5-Aminovaleric acid

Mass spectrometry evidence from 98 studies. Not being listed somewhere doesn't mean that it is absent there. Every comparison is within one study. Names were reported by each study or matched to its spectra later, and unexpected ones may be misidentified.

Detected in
- liver (Mus musculus): 9 studies
- blood serum (Mus musculus): 5 studies
- feces (Homo sapiens): 4 studies
- blood plasma (Homo sapiens): 3 studies
- urine (Homo sapiens): 3 studies
- feces (Mus musculus): 3 studies
- heart (Mus musculus): 3 studies
- skeletal muscle (Bos taurus): 2 studies
- liver (Homo sapiens): 2 studies
- blood serum (Homo sapiens): 2 studies
- lung (Mus musculus): 2 studies
- blood plasma (Mus musculus): 2 studies
- colon contents (Mus musculus): 2 studies
- cecal contents (Mus musculus): 2 studies
- liver (Rattus norvegicus): 2 studies
- right ventricle (Rattus norvegicus): 2 studies
- cultured cells (Acinetobacter johnsonii): 1 study
- cultured cells (Acinetobacter radioresistens): 1 study
- whole body (Apis mellifera): 1 study
- blood serum (Bos taurus): 1 study
- blood plasma (Bos taurus): 1 study
- uterine fluid (Bos taurus): 1 study
- L1 larva (Caenorhabditis elegans): 1 study
- ileum (Canis lupus familiaris): 1 study
- colon (Canis lupus familiaris): 1 study
- rectum (Canis lupus familiaris): 1 study
- MDCK cells (Canis lupus familiaris): 1 study
- edible part (Capsicum annuum): 1 study
- whole body (Drosophila melanogaster): 1 study
- whole body (Drosophila pseudoobscura): 1 study
- whole body (Drosophila sechellia): 1 study
- whole body (Drosophila simulans): 1 study
- larva (Duponchelia fovealis with Beauveria bassiana): 1 study
- fruit (Eriobotrya japonica): 1 study
- cultured cells (Escherichia coli): 1 study
- feces (Felis catus): 1 study
- edible part (Glycine max): 1 study
- MDA-MB-468 cells (Homo sapiens): 1 study
- cerebrospinal fluid (Homo sapiens): 1 study
- keratinocytes (Homo sapiens): 1 study
- melanoma cells (Homo sapiens): 1 study
- PC-3 cells (Homo sapiens): 1 study
- K562 cells (Homo sapiens): 1 study
- feces (Homo sapiens with microbial community): 1 study
- saliva (Homo sapiens): 1 study
- hPSC-derived Schwann cells (Homo sapiens): 1 study
- fallopian tube epithelial cells (Homo sapiens): 1 study
- ovarian cancer cells (Homo sapiens): 1 study
- esophagus (Homo sapiens): 1 study
- tear fluid (Homo sapiens): 1 study
- HEK293 cells (Homo sapiens): 1 study
- monocytes (Homo sapiens): 1 study
- HEK293T cells (Homo sapiens): 1 study
- IMR-90 cells (Homo sapiens): 1 study
- liver (Macaca fascicularis): 1 study
- hepatic portal vein serum (Macaca fascicularis): 1 study
- brain (Mus musculus): 1 study
- hindbrain (Mus musculus): 1 study
- cecal contents (Mus musculus with Clostridioides difficile): 1 study
- C2C12 myoblasts (Mus musculus): 1 study
- bone marrow-derived macrophages (Mus musculus): 1 study
- cecal contents (Mus musculus with Clostridium sporogenes): 1 study
- feces (Mus musculus with Clostridium sporogenes): 1 study
- urine (Mus musculus): 1 study
- urine (Mus musculus with Clostridium sporogenes): 1 study
- cecal contents (Mus musculus with Bacteroides thetaiotaomicron with Clostridium sporogenes with Escherichia coli): 1 study
- cecal contents (Mus musculus with Bacteroides thetaiotaomicron with Clostridium sporogenes with Escherichia coli with Clostridioides difficile): 1 study
- cecum (Mus musculus with Escherichia coli): 1 study
- cecum (Mus musculus): 1 study
- kidney (Mus musculus): 1 study
- cultured kidney cells (Mus musculus): 1 study
- colon mucosa (Mus musculus): 1 study
- stomach contents (Mus musculus): 1 study
- proximal small intestine contents (Mus musculus): 1 study
- colon (Mus musculus): 1 study
- leaf (Nicotiana tabacum): 1 study
- leaf (Nicotiana tabacum with Cucumber mosaic virus): 1 study
- edible part (Ocimum basilicum): 1 study
- rumen fluid (Ovis aries): 1 study
- fruit (Phoenix dactylifera): 1 study
- brain (Rattus norvegicus): 1 study
- duodenum (Rattus norvegicus): 1 study
- ileum (Rattus norvegicus): 1 study
- heart (Rattus norvegicus): 1 study
- blood serum (Rattus norvegicus): 1 study
- hippocampus (Rattus norvegicus): 1 study
- urine (Rattus norvegicus): 1 study
- leaf (Sisymbrium officinale): 1 study
- edible part (Solanum lycopersicum): 1 study
- feces (Sus scrofa): 1 study
- feces (Sus scrofa with Escherichia coli): 1 study
- tadpole (Xenopus tropicalis): 1 study
- whole tadpole (Xenopus tropicalis): 1 study
- feces (microbial community with Canis lupus familiaris): 1 study
- feces (microbial community with Homo sapiens): 1 study

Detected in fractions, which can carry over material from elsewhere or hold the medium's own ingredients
- cultured cells, culture medium (Acinetobacter johnsonii): 1 study
- cultured cells, culture medium (Acinetobacter radioresistens): 1 study
- cultured cells, culture medium (Escherichia coli): 1 study
- kidney interstitial fluid, interstitial fluid (Mus musculus): 1 study
- liver interstitial fluid, interstitial fluid (Mus musculus): 1 study
- HEC-1-A cells, culture medium (Streptococcus pyogenes with Homo sapiens): 1 study
- reactor water, culture medium (microbial community): 1 study

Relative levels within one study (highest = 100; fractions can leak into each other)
- Canis lupus familiaris: colon 100, rectum 90, ileum 9, duodenum 2
- Mus musculus: liver 100, kidney 23, lung 4, heart 2
- Mus musculus: liver interstitial fluid interstitial fluid 100, kidney interstitial fluid interstitial fluid 24, lung interstitial fluid interstitial fluid 5, heart interstitial fluid interstitial fluid 3

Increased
- blood plasma from people; Wilson disease vs healthy: 2.2x (n=15)
- blood plasma of Holstein dairy cows; cows with metritis vs cows without metritis, at metritis diagnosis: 3x (n=52)
- cecal content of cefoperazone-treated adult C57BL/6 mice; 12 h after C. difficile challenge vs before challenge: 27x (n=7)
- cecal content of cefoperazone-treated adult C57BL/6 mice; 24 h after C. difficile challenge vs before challenge: 120x (n=7)
- cecal content of cefoperazone-treated adult C57BL/6 mice; 30 h after C. difficile challenge vs before challenge: 79x (n=7)
- colon tissue of TIGAR-floxed mice; intestinal epithelium-specific TIGAR knockout vs wild type, both with DSS: 1.5x (n=3)
- feces of weaned piglets; day 6 vs day -1 in sham-dosed controls: 9.9x (n=4)
- feces of female C57BL/6J mice bearing subcutaneous tumors; high-cellulose purified diet with 8% inulin vs low-fiber purified diet, both with anti-PD-1: 1.6x (n=6)
- urine of gnotobiotic mice; Clostridium sporogenes colonization vs germ-free, in MCAD+/+ mice: quantified only in WT colonized (n=11)
- urine of gnotobiotic mice; Clostridium sporogenes colonization vs germ-free, in MCAD-/- mice: quantified only in MCAD KO colonized (n=12)
- uterine fluid of Holstein dairy cows; cows with metritis vs matched cows without metritis, on the day of metritis diagnosis: 42x (n=52)

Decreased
- luminal contents of the cecum of C57BL/6 mice; amoxicillin vs vehicle: 35x (n=6)
- luminal contents of the colon of C57BL/6 mice; amoxicillin vs vehicle: 28x (n=5)
- Schwann cells derived from human pluripotent stem cells; bupropion vs no drug, both in 30 mM glucose: 6.6x (n=4)
- liver of adult male C57BL/6 mice; high-fat diet vs chow diet: 2.4x (n=4)
- liver of adult female NSG mice; Fasnall (1 h) vs control: 1.9x (n=3)
- longissimus dorsi muscle (ribeye) of Black Angus cattle; grass-fed (pasture-finished) vs grain-fed: 2.9x (n=8)
- overnight urine of adult Sprague-Dawley rats; high-salt diet (4.0% NaCl) for 14 days vs low-salt diet (0.4% NaCl): 10x (n=5)
- overnight urine of adult Sprague-Dawley rats; high-salt diet (4.0% NaCl) for 21 days vs low-salt diet (0.4% NaCl): 11x (n=5)
- whole stage 41 Xenopus tropicalis tadpoles; human IMPDH2 S160del overexpression vs uninjected: 1.8x (n=5)

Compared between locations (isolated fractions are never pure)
- intestinal contents of healthy adult dogs; colon vs ileum: 20x higher (n=6)
- intestinal contents of healthy adult dogs; ileum vs duodenum: 4x higher (n=6)
- Mus musculus; kidney vs heart: 6.3x higher (n=8)
- Mus musculus interstitial fluid; kidney vs heart interstitial fluid: 6.6x higher (n=8)
- Mus musculus; liver vs heart: 34x higher (n=8)
- Mus musculus interstitial fluid; liver vs heart interstitial fluid: 26x higher (n=8)
- Mus musculus; lung vs heart: 1.9x higher (n=7)
- Mus musculus interstitial fluid; lung vs heart interstitial fluid: 2.3x higher (n=8)